== SM 44:2;2O ==

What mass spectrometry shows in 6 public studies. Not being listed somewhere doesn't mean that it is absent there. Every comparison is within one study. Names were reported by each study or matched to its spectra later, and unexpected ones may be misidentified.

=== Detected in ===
whole body (Haemonchus contortus) | 1 study
HCT116 cells (Homo sapiens) | 1 study
A549 cells (Homo sapiens) | 1 study
A549 cells (Homo sapiens with Rickettsia parkeri) | 1 study
MIA PaCa-2 cells (Homo sapiens) | 1 study
PANC-1 cells (Homo sapiens) | 1 study
liver (Mus musculus) | 1 study
lung (Mus musculus) | 1 study

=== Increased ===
human HCT 116 colon carcinoma cells | outer layer of 3D spheroid vs 2D monolayer | 2-fold (n=4)